## map-1, Methionine aminopeptidase, Caenorhabditis elegans

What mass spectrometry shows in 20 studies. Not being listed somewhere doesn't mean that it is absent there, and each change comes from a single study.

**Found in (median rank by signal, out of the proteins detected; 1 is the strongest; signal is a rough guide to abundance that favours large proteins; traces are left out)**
- young adult [#1200 of 5200 (2 studies, 1000 to 1300)]
- embryo [#700 of 1900 (1 study)]
- whole animal [#1500 of 5000 (3 studies, 1400 to 3500)]
- whole body [#1700 of 5100 (5 studies, 1000 to 3500)]
- dauer larva [#1600 of 3100 (1 study)]
- larva [#1900 of 3300 (1 study)]
- whole organism [#2500 of 4500 (5 studies, 1300 to 3000)]

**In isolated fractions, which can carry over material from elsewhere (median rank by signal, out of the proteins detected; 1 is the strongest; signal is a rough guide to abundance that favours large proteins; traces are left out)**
- whole-animal lysate, soluble fraction [#1200 of 4000 (1 study)]

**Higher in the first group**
- adult day 10 vs adult day 1, in single whole adult Caenorhabditis elegans worms: 1.7-fold (n=10)
- added Sip1 vs no added chaperone, in insoluble fraction of lysate from non-synchronized hsp-17 deletion Caenorhabditis elegans heated at 37 °C: 5.7-fold (n=4)
- tif-1A RNAi vs control RNAi at adult day 12, in whole adult Caenorhabditis elegans worms fed E. coli HT115: 1.6-fold (n=5)

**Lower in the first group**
- day 6 vs day 0, wild type, in insoluble protein aggregates from Caenorhabditis elegans: 1.5-fold (n=3)
- added Sip1 vs no added chaperone, in soluble fraction of lysate from non-synchronized hsp-17 deletion Caenorhabditis elegans heated at 37 °C: 1.8-fold (n=4)
- day 15 vs day 1 of adulthood, wild type, in whole adult C. elegans worms: 1.5-fold (n=4)